Arabidopsis thaliana Probable mitochondrial saccharopine dehydrogenase-like oxidoreductase At5g39410 (At5g39410)

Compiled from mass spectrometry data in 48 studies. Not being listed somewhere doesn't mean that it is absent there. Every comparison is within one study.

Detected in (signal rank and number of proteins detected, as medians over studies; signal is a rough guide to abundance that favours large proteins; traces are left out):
  seed  no. 320 of 4400 (2 studies, 310 to 320)
  root  no. 650 of 5700 (6 studies, 260 to 1600)
  cell suspension culture  no. 730 of 4800 (1 study)
  dry seed  no. 570 of 2800 (1 study)
  cultured cells  no. 690 of 3500 (3 studies, 430 to 900)
  leaf  no. 1100 of 3100 (7 studies, 750 to 2100)
  shoot  no. 1300 of 4400 (5 studies, 600 to 1500)
  seedling  no. 1300 of 4200 (16 studies, middle half 990 to 1500)
  leaf trichomes  no. 650 of 940 (1 study)
  rosette  no. 1700 of 4600 (2 studies, 1700 to 1800)
  leaf epidermis (Arabidopsis thaliana with Fusarium graminearum)  no. 1600 of 3600 (1 study)
  leaf epidermis  no. 1600 of 3700 (1 study)
  whole plant  no. 1800 of 4600 (5 studies, 1200 to 2900)

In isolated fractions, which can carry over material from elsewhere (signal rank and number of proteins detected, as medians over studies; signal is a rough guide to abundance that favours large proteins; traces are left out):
  seed, monosomes  no. 340 of 6300 (1 study)
  seed, polysomes  no. 410 of 5300 (1 study)
  chloroplasts  no. 640 of 3700 (1 study)
  inflorescence, nuclei-enriched extract  no. 670 of 3200 (1 study)

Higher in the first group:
  48 h white light vs 0 h (etiolated), in whole seedlings of Arabidopsis thaliana Col-0 grown 3 days in the dark: 1.6x (n=3)
  72 h white light vs 0 h (etiolated), in whole seedlings of Arabidopsis thaliana Col-0 grown 3 days in the dark: 1.5x (n=3)

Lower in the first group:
  nitrogen starvation vs control with nitrogen, in Arabidopsis thaliana Col-0 plants: 1.8x (n=4)

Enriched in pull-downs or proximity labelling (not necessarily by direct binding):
  IMTACT affinity-purified vs crude mitochondrial fraction, flower buds, in mitochondria from flower buds of Arabidopsis thaliana expressing the IMTACT construct: 2.2x (n=4)
  SWP73B-YFP pull-down vs YFP-only control, in anti-GFP pull-downs from three-week-old Arabidopsis thaliana plants: quantified only in SWP73B bait (n=6)
  SWI3D-YFP pull-down vs YFP-only control, in anti-GFP pull-downs from three-week-old Arabidopsis thaliana plants: quantified only in SWI3D bait (n=3)